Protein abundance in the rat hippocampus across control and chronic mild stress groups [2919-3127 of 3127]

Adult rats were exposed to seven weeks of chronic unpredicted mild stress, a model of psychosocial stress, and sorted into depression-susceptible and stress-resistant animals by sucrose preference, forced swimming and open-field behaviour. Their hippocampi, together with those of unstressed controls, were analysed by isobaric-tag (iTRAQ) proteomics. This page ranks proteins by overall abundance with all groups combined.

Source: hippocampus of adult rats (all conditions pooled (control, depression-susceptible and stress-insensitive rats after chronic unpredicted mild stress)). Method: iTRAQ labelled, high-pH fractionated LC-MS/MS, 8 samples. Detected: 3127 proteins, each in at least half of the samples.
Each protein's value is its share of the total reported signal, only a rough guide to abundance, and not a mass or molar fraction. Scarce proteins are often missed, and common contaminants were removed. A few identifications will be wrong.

Ppp1r2: 21 ppm; Arhgap26: 21 ppm; Cdipt: 21 ppm; Cdk14: 21 ppm; Lzts3: 21 ppm; Abcb7: 21 ppm; Gsr: 20 ppm; Spart: 20 ppm; Matk: 20 ppm; Ubxn4: 20 ppm.
Usp15: 20 ppm; Fnta: 20 ppm; Zranb2: 20 ppm; Gca: 20 ppm; Sms: 20 ppm; Gde1: 20 ppm; F7ESR8: 20 ppm; Clvs2: 20 ppm; Alad: 20 ppm; Uvrag: 20 ppm.
Isca1: 20 ppm; C4: 20 ppm; Gnai3: 20 ppm; Rbbp7: 20 ppm; Trnt1: 20 ppm; Ak2: 20 ppm; Snf8: 20 ppm; Mpv17: 20 ppm; Chd5: 19 ppm; Dock4: 19 ppm.
Zyg11b: 19 ppm; Ankrd29: 19 ppm; Preb: 19 ppm; Tpp1: 19 ppm; Spire1: 19 ppm; Slc27a4: 19 ppm; Gm2a: 19 ppm; Tecpr1: 19 ppm; Sparc: 19 ppm; Exoc6: 19 ppm.
Avl9: 19 ppm; Nkiras1: 19 ppm; Col12a1: 19 ppm; Slit1: 19 ppm; Plcg1: 18 ppm; Smc3: 18 ppm; Pon2: 18 ppm; Usp8: 18 ppm; Rnf31: 18 ppm; Pcdh10: 18 ppm.
Ubap2l: 18 ppm; Yjefn3: 18 ppm; Nomo1: 18 ppm; Cstf2: 18 ppm; Adgrg1: 18 ppm; Lrrtm1: 18 ppm; UPF0729 protein C18orf32 homolog (B1WC88): 18 ppm; Pdyn: 18 ppm; Gria4: 18 ppm; Golga2: 17 ppm.
Stat2: 17 ppm; Atxn2l: 17 ppm; Slmap: 17 ppm; Vps8: 17 ppm; Ctps2: 17 ppm; Usp24: 17 ppm; Fbxl20: 17 ppm; Skic8: 17 ppm; Cpped1: 17 ppm; Ppp2r5a: 17 ppm.
Psmf1: 17 ppm; Nova2: 16 ppm; Smu1: 16 ppm; Mrpl43: 16 ppm; Ppfia4: 16 ppm; Cmbl: 16 ppm; LOC501282: 16 ppm; Ptgr3: 16 ppm; Eif1a: 16 ppm; Armc6: 16 ppm.
Sat2: 16 ppm; Slc2a13: 16 ppm; Usp11: 16 ppm; Gale: 16 ppm; Ica1: 16 ppm; Gstm6: 15 ppm; Yme1l1: 15 ppm; Pnma2: 15 ppm; Prrt2: 15 ppm; Agap1: 15 ppm.
Kcnb1: 15 ppm; Uba5: 15 ppm; Fryl: 15 ppm; Cacnb1: 15 ppm; Tcea1/Tcea2: 15 ppm; Adar: 15 ppm; Nagk: 15 ppm; Nploc4: 15 ppm; Pals1: 15 ppm; Rdh14: 15 ppm.
Stt3a: 14 ppm; Ythdc2: 14 ppm; Gjc3: 14 ppm; Ssr4: 14 ppm; Rmdn1: 14 ppm; Eri3: 14 ppm; Ube2j1: 14 ppm; Kndc1: 14 ppm; Slc4a8: 14 ppm; Grsf1: 14 ppm.
Lsm3: 14 ppm; Mrpl50: 14 ppm; Gigyf2: 14 ppm; Niban2: 14 ppm; RGD1563242: 14 ppm; Pcbd2: 14 ppm; Bcr: 13 ppm; Kctd4: 13 ppm; Gba1: 13 ppm; Ubac1: 13 ppm.
Eif6: 13 ppm; Stx5: 13 ppm; Them6: 13 ppm; H1-5: 13 ppm; Tbk1: 13 ppm; Nova1: 13 ppm; Arhgap5: 13 ppm; Gabra3: 13 ppm; Kras: 13 ppm; Myo1b: 13 ppm.
Rer1: 13 ppm; Dnajc13: 13 ppm; Serpina3l: 13 ppm; Col6a1: 13 ppm; Eml4: 13 ppm; Bles03: 13 ppm; Adgrb3: 13 ppm; Kidins220: 12 ppm; Pmch: 12 ppm; Tfrc: 12 ppm.
Fto: 12 ppm; Tomm40l: 12 ppm; Rpl37a: 12 ppm; Snrnp70: 12 ppm; Ankmy2: 12 ppm; Eif3i: 12 ppm; Bola3: 12 ppm; Acap2: 12 ppm; Qars1: 12 ppm; Nrxn2: 12 ppm.
Idi1: 12 ppm; Ppp1r12a: 11 ppm; Vipas39: 11 ppm; Atl3: 11 ppm; Tars3: 11 ppm; Abhd10: 11 ppm; Arfip1: 11 ppm; Osbpl8: 11 ppm; Exoc6b: 11 ppm; Birc6: 11 ppm.
Sec24b: 11 ppm; Cnnm4: 11 ppm; Nufip2: 11 ppm; Ubr1: 11 ppm; Ptrhd1: 10 ppm; F7F163: 10 ppm; Stk38l: 10 ppm; Arhgap39: 10 ppm; Trappc10: 10 ppm; Tmem120a: 10 ppm.
Cope: 10 ppm; G6pc: 9.9 ppm; U2af1l4: 9.9 ppm; Bax: 9.8 ppm; Nt5c3b: 9.8 ppm; Rabif: 9.7 ppm; Ints3: 9.6 ppm; Puf60: 9.5 ppm; Ube2d3/Ube2d2b/Ube2d2: 9.4 ppm; Tubgcp3: 9.4 ppm.
Sv2c: 9.2 ppm; Lrrc40: 9.2 ppm; Stat5b/Stat5a: 9 ppm; Flad1: 8.9 ppm; Hexa: 8.7 ppm; Magi2: 8.6 ppm; Sf3a3: 8.6 ppm; Pik3c2a: 8.5 ppm; Dennd4b: 8.2 ppm; Cep170: 8.2 ppm.
Galc: 8 ppm; Coro2a: 8 ppm; Pik3r4: 7.7 ppm; Uqcc1: 7.7 ppm; Tnpo3: 7.4 ppm; Rab27b: 7.2 ppm; Ncstn: 7.1 ppm; Acad8: 7 ppm; Gc: 6.8 ppm; Bag4: 6.5 ppm.
Sec11a: 6.1 ppm; Kcnma1: 5.9 ppm; Wnk2: 5.7 ppm; Mrps36: 5.5 ppm; Cpne2: 5.1 ppm; Rwdd1: 4.4 ppm; Rab8a: 3.9 ppm; Ca14: 3.9 ppm; Wdr37: 3.2 ppm.